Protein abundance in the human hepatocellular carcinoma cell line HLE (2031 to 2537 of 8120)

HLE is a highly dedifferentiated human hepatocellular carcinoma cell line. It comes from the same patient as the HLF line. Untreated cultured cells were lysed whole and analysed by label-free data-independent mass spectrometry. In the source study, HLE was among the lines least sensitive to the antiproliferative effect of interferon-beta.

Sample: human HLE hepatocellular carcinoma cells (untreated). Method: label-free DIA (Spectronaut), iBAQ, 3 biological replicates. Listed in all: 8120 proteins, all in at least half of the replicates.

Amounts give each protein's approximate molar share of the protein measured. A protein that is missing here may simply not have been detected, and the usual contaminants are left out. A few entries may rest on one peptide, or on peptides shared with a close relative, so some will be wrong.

2031. CHEK1  36 ppm
2032. GMNN  36 ppm
2033. HIKESHI  36 ppm
2034. RDH11  36 ppm
2035. MRPL47  36 ppm
2036. LSM5  36 ppm
2037. FGF2  36 ppm
2038. PRRC2C  36 ppm
2039. RANBP3  36 ppm
2040. NDRG1  36 ppm
2041. ACYP1  36 ppm
2042. ACIN1  36 ppm
2043. STT3B  36 ppm
2044. ERC1  36 ppm
2045. STIM1  36 ppm
2046. RBM17  36 ppm
2047. WDR55  36 ppm
2048. MEAK7  36 ppm
2049. MRPL28  36 ppm
2050. MOGS  36 ppm
2051. AARSD1  36 ppm
2052. ATP6V1C1  36 ppm
2053. CLPTM1  36 ppm
2054. NCLN  36 ppm
2055. PUDP  36 ppm
2056. SWAP70  36 ppm
2057. NECAP2  36 ppm
2058. SLC35B2  36 ppm
2059. TMEM11  36 ppm
2060. MRPL22  36 ppm
2061. CCDC137  36 ppm
2062. USP15  36 ppm
2063. MRPS25  36 ppm
2064. AMDHD2  36 ppm
2065. CSNK1A1  36 ppm
2066. USP9X  36 ppm
2067. FKBP9  36 ppm
2068. MGME1  36 ppm
2069. TMEM205  36 ppm
2070. PMPCB  36 ppm
2071. LAMB1  36 ppm
2072. NDUFB11  36 ppm
2073. PLOD1  35 ppm
2074. SARS2  35 ppm
2075. PPP1R8  35 ppm
2076. ARL8A  35 ppm
2077. SMG9  35 ppm
2078. PDS5A  35 ppm
2079. PLPBP  35 ppm
2080. GLIPR2  35 ppm
2081. DPF2  35 ppm
2082. PDXDC1  35 ppm
2083. NDUFB3  35 ppm
2084. CISD1  35 ppm
2085. NDUFS8  35 ppm
2086. NECAP1  35 ppm
2087. PYCR2  35 ppm
2088. EMC1  35 ppm
2089. AAR2  35 ppm
2090. IFT25  35 ppm
2091. NDUFA6  35 ppm
2092. EDIL3  35 ppm
2093. SNX17  35 ppm
2094. POLR2F  35 ppm
2095. COL18A1  35 ppm
2096. MFAP1  35 ppm
2097. DDX41  35 ppm
2098. CD9  35 ppm, detected in 2 of 3
2099. AFG2A  35 ppm
2100. LAMP1  35 ppm
2101. ZRANB2  35 ppm
2102. MEMO1  35 ppm
2103. PCYOX1  35 ppm
2104. HARS2  35 ppm
2105. DCAF13  35 ppm
2106. IMP3  35 ppm
2107. RAB43  35 ppm
2108. THOC3  34 ppm
2109. ELAC2  34 ppm
2110. GAMT  34 ppm
2111. PTBP2  34 ppm
2112. CDCA3  34 ppm
2113. UQCRH  34 ppm
2114. ARL6IP1  34 ppm
2115. TOM1L2  34 ppm
2116. OCLN  34 ppm
2117. CHMP1B  34 ppm
2118. AFAP1L2  34 ppm
2119. EXOSC8  34 ppm
2120. PAF1  34 ppm
2121. MRPS35  34 ppm
2122. ATP5PF  34 ppm
2123. OVCA2  34 ppm
2124. NXF1  34 ppm
2125. CHD4  34 ppm
2126. PPP1R18  34 ppm
2127. FAM98B  34 ppm
2128. POP1  34 ppm
2129. PFKM  34 ppm
2130. MRPL19  34 ppm
2131. TECR  34 ppm
2132. DDX50  34 ppm
2133. MRPS18B  33 ppm
2134. GNL3L  33 ppm
2135. CERS2  33 ppm
2136. ANAPC7  33 ppm
2137. NGDN  33 ppm
2138. HMGN1  33 ppm
2139. TIGAR  33 ppm
2140. PAK1IP1  33 ppm
2141. LUC7L3  33 ppm
2142. MGST1  33 ppm
2143. RAMAC  33 ppm
2144. ATP6V1D  33 ppm
2145. CETN2  33 ppm
2146. NDC80  33 ppm
2147. UBA6  33 ppm
2148. NFS1  33 ppm
2149. RNMT  33 ppm
2150. RAD21  33 ppm
2151. RPLP0P6  33 ppm
2152. ZNF706  33 ppm
2153. BNIP1  33 ppm
2154. CRIPT  33 ppm
2155. NME3  33 ppm
2156. NXN  33 ppm
2157. NDUFA10  33 ppm
2158. AP1G1  33 ppm
2159. SLFN11  33 ppm
2160. DOHH  33 ppm
2161. GINS2  33 ppm
2162. RBM42  33 ppm
2163. LYZ  33 ppm, detected in 2 of 3
2164. SORD  33 ppm
2165. CYB5R1  33 ppm
2166. SAMM50  33 ppm
2167. NCAPD2  33 ppm
2168. SMARCC2  33 ppm
2169. RAB5B  33 ppm
2170. GINS4  33 ppm
2171. MAPK14  33 ppm
2172. FRG1  33 ppm
2173. NUP62  33 ppm
2174. YRDC  33 ppm
2175. MYEF2  33 ppm
2176. P3H1  33 ppm
2177. LAS1L  33 ppm
2178. SPAG5  33 ppm
2179. SCO1  33 ppm
2180. MPP1  33 ppm
2181. MOV10  33 ppm
2182. OSTF1  33 ppm
2183. DYNC1LI2  32 ppm
2184. RRP15  32 ppm
2185. NME4  32 ppm
2186. AATF  32 ppm
2187. KPNA1  32 ppm
2188. SNAP23  32 ppm
2189. UBXN7  32 ppm
2190. PLRG1  32 ppm
2191. GPRC5A  32 ppm
2192. AAAS  32 ppm
2193. PAPSS1  32 ppm
2194. NDUFC2  32 ppm
2195. TRAPPC4  32 ppm
2196. THOC1  32 ppm
2197. P3H2  32 ppm
2198. PSMB9  32 ppm
2199. COX7A2L  32 ppm
2200. FAM98A  32 ppm
2201. STX12  32 ppm
2202. PDCD11  32 ppm
2203. PPWD1  32 ppm
2204. SCAMP1  32 ppm
2205. SH3GLB2  32 ppm
2206. KLC1  32 ppm
2207. MPRIP  32 ppm
2208. TGFB1I1  32 ppm
2209. C11orf54  32 ppm
2210. POLA2  32 ppm
2211. NELFA  32 ppm
2212. EIF2B4  32 ppm
2213. PSMG3  32 ppm
2214. EIF2B5  32 ppm
2215. NFKB2  32 ppm
2216. TPP1  32 ppm
2217. RPE  32 ppm
2218. TRAPPC1  32 ppm
2219. PLAA  32 ppm
2220. SCD  32 ppm
2221. THOC6  31 ppm
2222. ISOC2  31 ppm
2223. AUP1  31 ppm
2224. XRCC1  31 ppm
2225. NUBP2  31 ppm
2226. PURB  31 ppm
2227. GRSF1  31 ppm
2228. POLR2C  31 ppm
2229. MIEF1  31 ppm
2230. NUBP1  31 ppm
2231. RAB34  31 ppm
2232. NBN  31 ppm
2233. GOLT1B  31 ppm
2234. QNG1  31 ppm
2235. ZC3HAV1L  31 ppm
2236. ELOVL5  31 ppm
2237. RO60  31 ppm
2238. SDC4  31 ppm
2239. PRTFDC1  31 ppm
2240. GNL2  31 ppm
2241. DERA  31 ppm
2242. ALKBH5  31 ppm
2243. PPIL3  31 ppm
2244. MRPS11  31 ppm
2245. TMED4  31 ppm
2246. ABI2  31 ppm
2247. NDUFAB1  31 ppm
2248. NFATC2IP  31 ppm
2249. SPRYD4  31 ppm
2250. ITGAV  31 ppm
2251. MID1  31 ppm
2252. AGK  31 ppm
2253. VPS4A  31 ppm
2254. POLR2I  30 ppm
2255. UBE2O  30 ppm
2256. KIF11  30 ppm
2257. THOP1  30 ppm
2258. MARCHF5  30 ppm
2259. MAIP1  30 ppm
2260. SEC23B  30 ppm
2261. DTD1  30 ppm
2262. UBE2R2  30 ppm
2263. GALE  30 ppm
2264. PPP1R13L  30 ppm
2265. LAMC1  30 ppm
2266. LLGL1  30 ppm
2267. EXOSC5  30 ppm
2268. RIDA  30 ppm
2269. ACACA  30 ppm
2270. YES1  30 ppm
2271. SPATS2L  30 ppm
2272. VAV2  30 ppm
2273. ME2  30 ppm
2274. TAF9  30 ppm
2275. EXOSC3  30 ppm
2276. MRPL40  30 ppm
2277. VPS25  30 ppm
2278. NIPSNAP2  30 ppm
2279. SHMT1  30 ppm
2280. ACAA1  30 ppm
2281. NACAD  30 ppm
2282. TSSC4  30 ppm
2283. GNA13  30 ppm
2284. TMEM214  30 ppm
2285. NOC3L  30 ppm
2286. NOL6  30 ppm
2287. SPC24  30 ppm
2288. WIPF2  30 ppm
2289. PRKAA1  30 ppm
2290. TPRKB  30 ppm
2291. SMYD5  30 ppm
2292. PLOD3  30 ppm
2293. CHMP3  30 ppm
2294. HINT2  30 ppm
2295. PRMT3  30 ppm
2296. PAK4  30 ppm
2297. UTP15  30 ppm
2298. YARS2  30 ppm
2299. CCDC12  30 ppm
2300. BPHL  30 ppm
2301. DNAJC11  30 ppm
2302. RPP30  30 ppm
2303. EIF2B2  30 ppm
2304. VPS28  30 ppm
2305. PRIM2  30 ppm
2306. FKBP5  30 ppm
2307. STX3  30 ppm
2308. KIF2C  30 ppm
2309. DUSP12  29 ppm
2310. UPF3B  29 ppm
2311. GBA1  29 ppm
2312. MPG  29 ppm
2313. CUL2  29 ppm
2314. RCC1L  29 ppm
2315. ABCD3  29 ppm
2316. DDX24  29 ppm
2317. AMFR  29 ppm
2318. MPHOSPH6  29 ppm
2319. ALDH4A1  29 ppm
2320. ATP6V0A1  29 ppm
2321. DNAJC21  29 ppm
2322. HDGFL2  29 ppm
2323. PSME3IP1  29 ppm
2324. EMC4  29 ppm
2325. OSGEP  29 ppm
2326. TSEN15  29 ppm
2327. AHCYL1  29 ppm
2328. MOB4  29 ppm
2329. NUDT16  29 ppm
2330. EDC4  29 ppm
2331. TBCE  29 ppm
2332. PKN2  29 ppm
2333. DHCR24  29 ppm
2334. ARPC1A  29 ppm
2335. ACY1  29 ppm
2336. ZW10  29 ppm
2337. OSBP  29 ppm
2338. ATG16L1  29 ppm
2339. KATNA1  29 ppm
2340. TACC3  29 ppm
2341. EPHX1  29 ppm
2342. TNKS1BP1  29 ppm
2343. SRFBP1  29 ppm
2344. TSEN34  29 ppm
2345. TES  29 ppm
2346. RNF2  29 ppm
2347. CGGBP1  29 ppm
2348. CNOT3  29 ppm
2349. PIH1D1  29 ppm
2350. HEBP2  29 ppm
2351. GEMIN6  29 ppm
2352. UFL1  29 ppm
2353. CHERP  29 ppm
2354. DCTN5  29 ppm
2355. ATP6V1F  29 ppm
2356. MRPS9  29 ppm
2357. FDFT1  29 ppm
2358. ECPAS  29 ppm
2359. NAA40  29 ppm
2360. RTKN  29 ppm
2361. CUTC  29 ppm
2362. PLS1  29 ppm
2363. AP3B1  29 ppm
2364. PAIP1  29 ppm
2365. MMP1  29 ppm
2366. LARP4B  28 ppm
2367. CDK5RAP3  28 ppm
2368. NT5DC1  28 ppm
2369. WDR36  28 ppm
2370. TMEM126A  28 ppm
2371. TBCC  28 ppm
2372. NIF3L1  28 ppm
2373. PREB  28 ppm
2374. GLRX5  28 ppm
2375. RAB35  28 ppm
2376. PIP4K2A  28 ppm
2377. FADD  28 ppm
2378. ACTR10  28 ppm
2379. NUP50  28 ppm
2380. LSM14A  28 ppm
2381. HUWE1  28 ppm
2382. UHRF1  28 ppm
2383. SRXN1  28 ppm
2384. AP1S1  28 ppm
2385. NEXN  28 ppm
2386. CCAR1  28 ppm
2387. NOMO2  28 ppm
2388. ROCK2  28 ppm
2389. VKORC1L1  28 ppm
2390. VAMP7  28 ppm
2391. ELP3  28 ppm
2392. PPIE  28 ppm
2393. PPM1B  28 ppm
2394. ALDH16A1  28 ppm
2395. GEMIN5  28 ppm
2396. C1D  28 ppm
2397. RAVER1  28 ppm
2398. RUNX2  28 ppm
2399. FIS1  28 ppm
2400. MAGT1  28 ppm
2401. XPOT  28 ppm
2402. RBFOX2  28 ppm
2403. GALNT7  28 ppm
2404. NOL10  28 ppm
2405. CD70  28 ppm
2406. RRP1B  28 ppm
2407. MRPS15  28 ppm
2408. AAMP  28 ppm
2409. MRPS2  28 ppm
2410. RACGAP1  28 ppm
2411. SH2D4A  28 ppm
2412. DHRS4  28 ppm
2413. WDR74  27 ppm
2414. DNAAF5  27 ppm
2415. HDAC2  27 ppm
2416. MEA1  27 ppm
2417. TUSC2  27 ppm
2418. ZC3H14  27 ppm
2419. BUD23  27 ppm
2420. TSC22D1  27 ppm
2421. PHF6  27 ppm
2422. DNAJC10  27 ppm
2423. COX6B1  27 ppm
2424. RAB22A  27 ppm
2425. ACTA1  27 ppm
2426. RTN4IP1  27 ppm
2427. COMMD3  27 ppm
2428. COASY  27 ppm
2429. SPIRE1  27 ppm
2430. ATG5  27 ppm
2431. OGFR  27 ppm
2432. CDK4  27 ppm
2433. SYNJ2BP  27 ppm
2434. TACO1  27 ppm
2435. DHX16  27 ppm
2436. PPP4R1  27 ppm
2437. EXOC7  27 ppm
2438. CLPX  27 ppm
2439. PHAX  27 ppm
2440. STRN  27 ppm
2441. CMTR1  27 ppm
2442. LAMTOR4  27 ppm
2443. DNAJC3  27 ppm
2444. SCAMP4  27 ppm
2445. CAMK4  27 ppm
2446. CTNNB1  27 ppm
2447. POLD3  27 ppm
2448. NUP98  27 ppm
2449. UBE2G1  27 ppm
2450. MLF2  27 ppm
2451. CRIP2  27 ppm
2452. RBIS  27 ppm
2453. ZMPSTE24  26 ppm
2454. LACTB2  26 ppm
2455. ATP6AP1  26 ppm
2456. MT-ATP8  26 ppm
2457. NUP107  26 ppm
2458. GPN1  26 ppm
2459. NDUFS6  26 ppm
2460. GLA  26 ppm
2461. TMBIM6  26 ppm
2462. SNX27  26 ppm
2463. PTTG1IP  26 ppm
2464. S100A13  26 ppm
2465. GBF1  26 ppm
2466. CDCA8  26 ppm
2467. IRAG2  26 ppm
2468. SREK1  26 ppm
2469. PMPCA  26 ppm
2470. TGM2  26 ppm
2471. UNG  26 ppm
2472. SEH1L  26 ppm
2473. MRPL1  26 ppm
2474. ZNF428  26 ppm
2475. NMRAL1  26 ppm
2476. TJP1  26 ppm
2477. TP53BP1  26 ppm
2478. H1-3  26 ppm
2479. LNPEP  26 ppm
2480. PIGT  26 ppm
2481. SEC61A1  26 ppm
2482. LSM14B  26 ppm
2483. STAM  26 ppm
2484. SNTB2  26 ppm
2485. CSTF3  26 ppm
2486. MBD1  26 ppm
2487. SLBP  26 ppm
2488. RAB8A  26 ppm
2489. FHOD1  26 ppm
2490. NUP58  26 ppm
2491. UGGT1  26 ppm
2492. MVK  26 ppm
2493. SACM1L  26 ppm
2494. PARVA  26 ppm
2495. MRPL46  26 ppm
2496. NCK1  26 ppm
2497. WASL  25 ppm
2498. KLC4  25 ppm
2499. SEC62  25 ppm
2500. PUM3  25 ppm
2501. PYCR3  25 ppm
2502. TXLNG  25 ppm
2503. PAK1  25 ppm
2504. GOLGA7  25 ppm
2505. ATP6AP2  25 ppm
2506. EPS15L1  25 ppm
2507. HDHD5  25 ppm
2508. SUGP2  25 ppm
2509. CC2D1B  25 ppm
2510. AP1B1  25 ppm
2511. MGMT  25 ppm
2512. CRYZL1  25 ppm
2513. FAM3C  25 ppm
2514. RABAC1  25 ppm
2515. ABLIM1  25 ppm
2516. LCMT1  25 ppm
2517. RASSF2  25 ppm
2518. CIAO1  25 ppm
2519. EVA1A  25 ppm
2520. Q6ZSR9 Uncharacterized protein FLJ45252  25 ppm
2521. HSD17B11  25 ppm
2522. HEATR3  25 ppm
2523. EIF2S3B  25 ppm
2524. EGLN1  25 ppm
2525. NXT1  25 ppm
2526. TPP2  25 ppm
2527. TRAPPC5  25 ppm
2528. LIMA1  25 ppm
2529. SLC7A5  25 ppm
2530. MRPL44  25 ppm
2531. CTBP1  25 ppm
2532. GTF2B  25 ppm
2533. WDR43  25 ppm
2534. DCTN6  25 ppm
2535. NUP155  25 ppm
2536. SNF8  25 ppm
2537. RNF181  25 ppm